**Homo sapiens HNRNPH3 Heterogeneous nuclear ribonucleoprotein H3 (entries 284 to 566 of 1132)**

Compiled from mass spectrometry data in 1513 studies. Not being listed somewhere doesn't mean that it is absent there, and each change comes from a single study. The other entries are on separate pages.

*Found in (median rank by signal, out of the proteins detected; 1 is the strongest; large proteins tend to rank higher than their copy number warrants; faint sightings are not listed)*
- cancer-associated fibroblasts [rank 650 of 6700 (2 studies, 380 to 910)]
- EOL-1 cells [rank 600 of 5900 (1 study)]
- small airway [rank 400 of 2600 (1 study)]
- peripheral blood leukocytes [rank 500 of 4100 (1 study)]
- ME-1 cells [rank 600 of 5800 (1 study)]
- melanoma tumor [rank 420 of 2700 (1 study)]
- motor cortex [rank 440 of 3000 (1 study)]
- MV4-11 cells [rank 640 of 6300 (6 studies, 340 to 1400)]
- MCF7 cells [rank 520 of 4200 (37 studies, middle half 430 to 760)]
- cortical organoids [rank 560 of 4800 (5 studies, 150 to 970)]
- colorectal adenoma [rank 580 of 5200 (2 studies, 470 to 690)]
- HSB-2 cells [rank 460 of 3300 (1 study)]
- 1321N1 cells [rank 840 of 11000 (1 study)]
- breast tumor [rank 460 of 3200 (9 studies, middle half 380 to 580)]
- T cells [rank 500 of 3700 (7 studies, 380 to 2300)]
- BJ-5ta cells [rank 650 of 6400 (1 study)]
- colon organoids [rank 570 of 4800 (2 studies, 480 to 660)]
- enteroids [rank 650 of 6300 (1 study)]
- OE33 cells [rank 550 of 4600 (2 studies, 360 to 740)]
- brain endothelial cells [rank 760 of 8500 (1 study)]
- epidermal keratinocytes [rank 480 of 3400 (2 studies, 320 to 630)]
- ovary [rank 490 of 3600 (2 studies, 290 to 700)]
- tumor pericytes [rank 620 of 5600 (1 study)]
- RMG-1 cells [rank 420 of 2500 (1 study)]
- EGI-1 cells [rank 630 of 5800 (1 study)]
- MM.1S cells [rank 620 of 5600 (8 studies, middle half 570 to 940)]
- CD34+ hematopoietic stem/progenitor cells [rank 690 of 7000 (1 study)]
- CD34+ bone marrow cells [rank 530 of 4100 (1 study)]
- OCI-AML2 cells [rank 600 of 5200 (2 studies, 530 to 670)]
- A549-ACE2 cells (Homo sapiens with Severe acute respiratory syndrome coronavirus 2) [rank 630 of 5700 (3 studies, 440 to 1000)]
- SKM-1 cells [rank 650 of 6000 (1 study)]
- glioblastoma stem cells [rank 450 of 2900 (2 studies, 420 to 490)]
- H1975 cells [rank 460 of 3000 (1 study)]
- 293T cells [rank 620 of 5400 (2 studies, 540 to 690)]
- HT-29 cells [rank 710 of 7100 (6 studies, 290 to 1700)]
- Patu-T cells [rank 440 of 2800 (1 study)]
- adipose-derived stem cells [rank 470 of 3100 (1 study)]
- Huh7 cells (Homo sapiens with Poliovirus) [rank 360 of 1800 (1 study)]
- T24 cells [rank 560 of 4400 (4 studies, 500 to 1200)]
- HFF-1 cells [rank 580 of 4700 (4 studies, 480 to 790)]
- hepatic stellate cells [rank 680 of 6400 (1 study)]
- naive pluripotent stem cells [rank 560 of 4300 (1 study)]
- DLD-1 cells [rank 530 of 3800 (9 studies, middle half 500 to 680)]
- mitral valve [rank 370 of 1900 (2 studies, 360 to 380)]
- kidney endothelial cells [rank 800 of 8500 (1 study)]
- EA.hy926 cells [rank 770 of 7900 (2 studies, 640 to 890)]
- GAMG cells [rank 720 of 7000 (2 studies, 700 to 740)]
- A549 cells [rank 680 of 6200 (29 studies, middle half 570 to 980)]
- naive B cells [rank 500 of 3300 (2 studies, 420 to 570)]
- pancreatic β-like cell spheroids [rank 420 of 2400 (1 study)]
- OCI-AML3 cells [rank 570 of 4300 (3 studies, 490 to 830)]
- Capan-2 cells [rank 430 of 2400 (3 studies, 350 to 630)]
- PLB-985 cells [rank 670 of 5900 (1 study)]
- HCA2 fibroblasts [rank 390 of 2000 (1 study)]
- LS174T cells [rank 600 of 4700 (2 studies, 490 to 720)]
- endometrial organoids [rank 280 of 1100 (1 study)]
- HK-2 cells (Homo sapiens with Severe acute respiratory syndrome coronavirus 2) [rank 580 of 4300 (1 study)]
- A1847 cells [rank 590 of 4400 (1 study)]
- Ewing sarcoma xenograft tumors (Homo sapiens with Mus musculus) [rank 660 of 5600 (1 study)]
- osteosarcoma cells [rank 750 of 7100 (1 study)]
- thyroid gland [rank 560 of 4000 (3 studies, 360 to 900)]
- A431/CCKBR cells [rank 530 of 3500 (1 study)]
- HUVEC [rank 700 of 6300 (6 studies, 320 to 1400)]
- induced regulatory T cells [rank 530 of 3500 (1 study)]
- endothelial colony forming cells [rank 810 of 8300 (1 study)]
- granulosa cells [rank 560 of 4000 (4 studies, 420 to 840)]
- TT cells [rank 800 of 8100 (1 study)]
- lung tumor [rank 620 of 4700 (5 studies, 540 to 1500)]
- myotubes [rank 540 of 3700 (2 studies, 420 to 670)]
- liver metastasis [rank 750 of 7000 (1 study)]
- brain microvascular endothelial cells [rank 630 of 4900 (5 studies, 380 to 880)]
- pelvis bone marrow [rank 670 of 5500 (1 study)]
- OVCAR-8 cells [rank 700 of 6000 (3 studies, 380 to 820)]
- U937 cells [rank 660 of 5400 (6 studies, 460 to 800)]
- SD-1 cells [rank 680 of 5700 (1 study)]
- BxPC-3 cells [rank 520 of 3300 (3 studies, 510 to 580)]
- AML cells [rank 690 of 5800 (4 studies, 260 to 2500)]
- NT2-D1 cells [rank 630 of 4800 (1 study)]
- placenta [rank 360 of 1600 (3 studies, 350 to 440)]
- A549-ACE2 cells (Homo sapiens with Severe acute respiratory syndrome-related coronavirus) [rank 690 of 5700 (1 study)]
- iPSC-derived astrocytes (Homo sapiens with JC polyomavirus) [rank 790 of 7600 (1 study)]
- head and neck squamous cell carcinoma tumor [rank 870 of 9200 (1 study)]
- AC16 cells (Homo sapiens with Severe acute respiratory syndrome coronavirus 2) [rank 600 of 4400 (1 study)]
- RS4;11 cells [rank 700 of 5800 (1 study)]
- thyroid [rank 400 of 1900 (3 studies, 220 to 920)]
- U1 cells (Homo sapiens with Human immunodeficiency virus 1) [rank 740 of 6400 (1 study)]
- pancreatic islets [rank 630 of 4700 (3 studies, 500 to 1900)]
- SaOS-2 cells [rank 670 of 5400 (2 studies, 22 to 1300)]
- MKL-1 cells (Homo sapiens with Merkel cell polyomavirus) [rank 580 of 3900 (1 study)]
- honeycomb cyst airway [rank 550 of 3500 (1 study)]
- HL-60 cells [rank 620 of 4600 (6 studies, 390 to 2700)]
- SUIT-2 cells [rank 440 of 2300 (2 studies, 330 to 550)]
- KGN cells [rank 590 of 4100 (3 studies, 240 to 740)]
- astrocytes (Homo sapiens with Severe acute respiratory syndrome coronavirus 2) [rank 690 of 5600 (1 study)]
- BEAS-2B cells [rank 460 of 2500 (3 studies, 400 to 550)]
- U251 cells [rank 680 of 5400 (3 studies, 440 to 940)]
- placental villi [rank 530 of 3200 (1 study)]
- MOLT-16 cells [rank 540 of 3400 (1 study)]
- RPMI-8226 cells [rank 650 of 4900 (3 studies, 310 to 850)]
- pluripotent stem cells [rank 700 of 5600 (1 study)]
- SUIT-2.028 cells [rank 390 of 1700 (1 study)]
- urothelial tumor cells [rank 570 of 3700 (1 study)]
- lymph node [rank 420 of 2000 (1 study)]
- ES-2 cells [rank 650 of 4800 (1 study)]
- lentoid bodies [rank 880 of 8700 (1 study)]
- Panc-1 cells [rank 700 of 5600 (8 studies, middle half 570 to 760)]
- JSQ-3 cells [rank 540 of 3300 (1 study)]
- oral squamous cell carcinoma [rank 640 of 4600 (1 study)]
- spinal cord [rank 270 of 820 (1 study)]
- SNU-423 cells [rank 770 of 6600 (1 study)]
- kidney tubules [rank 670 of 5000 (1 study)]
- umbilical vein endothelial cells [rank 610 of 4100 (6 studies, 350 to 840)]
- A549-ACE2 cells [rank 720 of 5700 (3 studies, 470 to 980)]
- craniopharyngioma [rank 580 of 3600 (1 study)]
- CD8+ CAR-T cells [rank 760 of 6400 (1 study)]
- HepAD38 cells [rank 640 of 4400 (1 study)]
- H1299 cells [rank 820 of 7300 (3 studies, 430 to 1100)]
- Huh7 cells (Homo sapiens with SARS coronavirus) [rank 770 of 6500 (1 study)]
- intestinal organoid monolayers (Homo sapiens with microbial community) [rank 770 of 6300 (1 study)]
- bone marrow [rank 600 of 3800 (2 studies, 340 to 860)]
- neuroblastoma cells [rank 500 of 2700 (2 studies, 480 to 520)]
- BT12 cells [rank 470 of 2400 (1 study)]
- Huh7 cells (Homo sapiens with Severe acute respiratory syndrome coronavirus 2) [rank 750 of 5900 (2 studies, 680 to 810)]
- SIG-M5 cells [rank 740 of 5800 (1 study)]
- iPSC-derived cortical neurons [rank 720 of 5500 (2 studies, 140 to 1300)]
- NCI-H838 cells [rank 550 of 3100 (1 study)]
- activated CD4+ T cells [rank 570 of 3400 (1 study)]
- placental villi (Homo sapiens with Zika virus) [rank 550 of 3200 (1 study)]
- astrocytes [rank 620 of 4000 (3 studies, 250 to 920)]
- CD8+ T cells [rank 480 of 2400 (4 studies, 350 to 1500)]
- lung endothelial cells [rank 900 of 8500 (1 study)]
- SK-HEP-1 cells [rank 590 of 3600 (1 study)]
- OCI-AML5 cells [rank 750 of 5900 (1 study)]
- pancreatic duct-like organoids [rank 710 of 5200 (2 studies, 660 to 750)]
- pelvis [rank 720 of 5400 (1 study)]
- RPTEC/TERT1 cells [rank 570 of 3300 (2 studies, 530 to 600)]
- peripheral blood mononuclear cells [rank 760 of 5900 (5 studies, 520 to 1300)]
- cholangiocytes [rank 860 of 7500 (1 study)]
- retina [rank 630 of 4100 (2 studies, 460 to 810)]
- low-density neutrophils [rank 560 of 3200 (1 study)]
- SiHa cells [rank 380 of 1400 (1 study)]
- HUVEC-CS cells [rank 770 of 5900 (1 study)]
- iPSC-derived midbrain dopaminergic neurons [rank 820 of 6800 (2 studies, 93 to 1600)]
- thymus [rank 550 of 3100 (1 study)]
- exocrine pancreas parenchyma [rank 500 of 2500 (1 study)]
- ECRF24 cells [rank 580 of 3300 (1 study)]
- Caco-2 cells [rank 680 of 4500 (7 studies, 340 to 2300)]
- RKO cells [rank 740 of 5200 (9 studies, middle half 540 to 930)]
- HCT116 cells [rank 730 of 5100 (34 studies, middle half 590 to 1200)]
- RT-112 cells [rank 520 of 2600 (2 studies, 370 to 670)]
- KG-1 cells [rank 790 of 6000 (1 study)]
- BT40 cells [rank 700 of 4600 (1 study)]
- giant cell tumor of bone cells [rank 860 of 7000 (1 study)]
- microglia [rank 870 of 7200 (1 study)]
- myoblasts (Homo sapiens with Zika virus) [rank 590 of 3300 (1 study)]
- VCaP cells [rank 810 of 6300 (2 studies, 210 to 1400)]
- RPE1 cells [rank 570 of 3000 (5 studies, 180 to 1200)]
- ovarian tumor [rank 880 of 7300 (3 studies, 440 to 1800)]
- left ventricle myocardium [rank 550 of 2800 (1 study)]
- PL-21 cells [rank 780 of 5700 (1 study)]
- Huh7 cells (Homo sapiens with MERS coronavirus) [rank 860 of 6900 (1 study)]
- urinary bladder [rank 570 of 3100 (2 studies, 330 to 820)]
- anterior lens capsule [rank 770 of 5500 (1 study)]
- dermal lymphatic endothelial cells [rank 710 of 4600 (1 study)]
- HBEC3-KT cells [rank 710 of 4600 (1 study)]
- ascending colon [rank 500 of 2300 (1 study)]
- THP-1 cells [rank 690 of 4400 (19 studies, middle half 510 to 800)]
- A549 cells (Homo sapiens with Influenza B virus) [rank 760 of 5300 (1 study)]
- MDA-MB-436 cells [rank 420 of 1600 (1 study)]
- BPH1 cells [rank 420 of 1600 (1 study)]
- HCT-15 cells [rank 800 of 5900 (2 studies, 390 to 1200)]
- CHP-212 cells [rank 460 of 1900 (1 study)]
- AsPC-1 cells [rank 660 of 4000 (3 studies, 660 to 1500)]
- conventional CD4+ T cells [rank 580 of 3000 (1 study)]
- testis [rank 660 of 3900 (2 studies, 390 to 930)]
- glioblastoma [rank 620 of 3400 (8 studies, middle half 440 to 940)]
- intrahepatic cholangiocarcinoma cell lines [rank 540 of 2700 (1 study)]
- regulatory T cells [rank 590 of 3100 (1 study)]
- liver endothelial cells [rank 970 of 8400 (1 study)]
- entorhinal cortex [rank 740 of 4800 (1 study)]
- SW1990 cells [rank 890 of 7000 (1 study)]
- MEL202 R625G-DEG cells [rank 950 of 7900 (1 study)]
- urothelial tumoroids [rank 660 of 3800 (1 study)]
- NCI-H1650 cells [rank 620 of 3300 (1 study)]
- CFPAC-1 cells [rank 500 of 2200 (2 studies, 350 to 650)]
- ReN-derived astrocytes [rank 520 of 2300 (1 study)]
- SK-N-SH cells (Homo sapiens with Severe acute respiratory syndrome coronavirus 2) [rank 730 of 4600 (1 study)]
- myoblasts [rank 620 of 3400 (1 study)]
- pericytes (Homo sapiens with Severe acute respiratory syndrome coronavirus 2) [rank 870 of 6500 (1 study)]
- CaOV3 cells [rank 770 of 5000 (1 study)]
- oral squamous cell carcinoma tissue [rank 440 of 1700 (1 study)]
- monocytes [rank 580 of 2900 (4 studies, 390 to 730)]
- coronary artery endothelial cells [rank 680 of 3900 (4 studies, 420 to 1100)]
- LNCaP-abl cells [rank 470 of 1900 (1 study)]
- HPDE cells [rank 550 of 2500 (1 study)]
- A549 cells (Homo sapiens with Simian adenovirus Y25 with Severe acute respiratory syndrome coronavirus 2) [rank 870 of 6400 (1 study)]
- bone marrow mesenchymal progenitor cells [rank 640 of 3500 (1 study)]
- C-33 A cells [rank 400 of 1400 (1 study)]
- LS1034 cells [rank 970 of 7900 (1 study)]
- dermal fibroblasts [rank 830 of 5700 (9 studies, middle half 780 to 1000)]
- KMS-34 cells [rank 750 of 4700 (1 study)]
- ovarian carcinoma [rank 730 of 4400 (1 study)]
- metastatic pancreatic ductal adenocarcinoma tumor [rank 930 of 7000 (1 study)]
- cardiac endothelial cells [rank 1000 of 8400 (1 study)]
- A549-hACE2 cells (Homo sapiens with Severe acute respiratory syndrome coronavirus 2) [rank 910 of 6700 (1 study)]
- SK-MEL-28 cells [rank 930 of 7000 (2 studies, 720 to 1100)]
- DAOY cells [rank 860 of 5900 (2 studies, 670 to 1000)]
- prostate [rank 560 of 2500 (5 studies, 310 to 1500)]
- UM-UC-3 cells [rank 720 of 4100 (2 studies, 510 to 930)]
- BT-549 cells [rank 860 of 5900 (4 studies, 300 to 1400)]
- A549-hACE2 cells [rank 920 of 6700 (1 study)]
- IGROV1 cells [rank 810 of 5200 (1 study)]
- skin mast cells [rank 610 of 2900 (1 study)]
- pericytes (Homo sapiens with Human immunodeficiency virus 1 with Severe acute respiratory syndrome coronavirus 2) [rank 920 of 6500 (1 study)]
- CD3+ T cells [rank 630 of 3100 (1 study)]
- RCC4 cells [rank 910 of 6300 (1 study)]
- SW48 cells [rank 660 of 3400 (1 study)]
- pancreatic tumor epithelium [rank 640 of 3200 (1 study)]
- BT-474 cells [rank 880 of 5800 (4 studies, 340 to 1800)]
- lung adenocarcinoma cells [rank 860 of 5600 (3 studies, 430 to 1800)]
- MCF10A cells [rank 670 of 3400 (11 studies, middle half 500 to 920)]
- gingival fibroblasts (Homo sapiens with Human alphaherpesvirus 1) [rank 830 of 5200 (1 study)]
- maternal-fetal contact region [rank 400 of 1200 (1 study)]
- LN-229 cells [rank 510 of 2000 (2 studies, 350 to 680)]
- trophectoderm stem cells [rank 640 of 3000 (1 study)]
- A549 cells (Homo sapiens with Severe acute respiratory syndrome coronavirus 2) [rank 740 of 4100 (4 studies, 560 to 2200)]
- lung airway cells [rank 450 of 1500 (1 study)]
- monocytes (Homo sapiens with Zika virus) [rank 620 of 2800 (1 study)]
- epithelium overlying fibroblastic foci [rank 590 of 2500 (1 study)]
- skin-derived mast cells [rank 750 of 4100 (1 study)]
- Huh7 xenograft tumor (Homo sapiens with Mus musculus) [rank 780 of 4400 (1 study)]
- intestinal epithelial cell monolayers [rank 870 of 5500 (1 study)]
- pancreatic tumor [rank 840 of 5100 (4 studies, 790 to 1200)]
- NCI-H23 cells [rank 870 of 5400 (2 studies, 440 to 1300)]
- MO3.13 cells [rank 530 of 2000 (3 studies, 200 to 550)]
- adipose tissue mast cells [rank 650 of 3000 (1 study)]
- cultured breast cell line [rank 990 of 6900 (1 study)]
- ACHN cells [rank 700 of 3400 (1 study)]
- trigeminal ganglion [rank 570 of 2300 (1 study)]
- A673 cells [rank 920 of 5900 (2 studies, 690 to 1100)]
- SiHa cells (Homo sapiens with Human papillomavirus type 16) [rank 750 of 3900 (1 study)]
- colon [rank 790 of 4300 (9 studies, middle half 760 to 820)]
- articular cartilage [rank 740 of 3800 (2 studies, 340 to 1100)]
- HPNE cells [rank 850 of 4900 (1 study)]
- triple-negative breast cancer cells [rank 580 of 2300 (1 study)]
- H1944 cells [rank 620 of 2700 (1 study)]
- MelJuSo cells [rank 860 of 5000 (2 studies, 840 to 880)]
- cytotrophoblast progenitor cells [rank 660 of 2900 (1 study)]
- AGS cells [rank 880 of 5300 (3 studies, 640 to 900)]
- HFF-1 cells (Homo sapiens with Monkeypox virus) [rank 670 of 3000 (1 study)]
- SW480 and SW620 cells [rank 740 of 3700 (1 study)]
- exocrine pancreas [rank 930 of 5800 (2 studies, 810 to 1000)]
- lung alveoli [rank 500 of 1700 (1 study)]
- thrombus [rank 590 of 2300 (1 study)]
- occipital cortex [rank 760 of 3800 (1 study)]
- NCH82 cells [rank 630 of 2600 (1 study)]
- OE19 cells [rank 700 of 3200 (1 study)]
- N/TERT keratinocytes [rank 840 of 4700 (1 study)]
- middle temporal gyrus [rank 700 of 3200 (1 study)]
- brain [rank 840 of 4700 (5 studies, 320 to 1700)]
- PL45 cells [rank 620 of 2500 (1 study)]
- bronchial epithelial cells (Homo sapiens with Severe acute respiratory syndrome coronavirus 2) [rank 910 of 5400 (1 study)]
- colorectal cancer organoids [rank 840 of 4600 (4 studies, 290 to 1000)]
- HEK293A cells [rank 820 of 4400 (1 study)]
- blood outgrowth endothelial cells [rank 1100 of 8300 (1 study)]
- QBI-293 cells [rank 1000 of 7000 (1 study)]
- OMM2.5 cells [rank 720 of 3400 (1 study)]
- SNU-C5 cells (Homo sapiens with Escherichia coli) [rank 1200 of 9100 (1 study)]
- mature scar [rank 470 of 1400 (1 study)]
- SW1710 cells [rank 630 of 2500 (1 study)]
- MDA-MB-231-LM2 cells [rank 940 of 5600 (1 study)]
- amniotic fluid cells [rank 660 of 2700 (1 study)]
- limbal epithelial stem cells [rank 810 of 4100 (1 study)]
- umbilical cord blood [rank 590 of 2200 (1 study)]
- HCCLM3 cells [rank 970 of 5800 (1 study)]
- temporal cortex [rank 880 of 4800 (2 studies, 790 to 970)]
- glomeruli [rank 510 of 1600 (3 studies, 400 to 890)]
- pancreatic stroma [rank 570 of 2000 (1 study)]
- CD4+CCR6+ T cells [rank 900 of 5000 (1 study)]
- meibomian gland carcinoma cells [rank 790 of 3800 (1 study)]
- breast lobules [rank 390 of 900 (1 study)]
- adrenal gland [rank 1000 of 6300 (3 studies, 810 to 1100)]
- testicular peritubular cells [rank 660 of 2600 (2 studies)]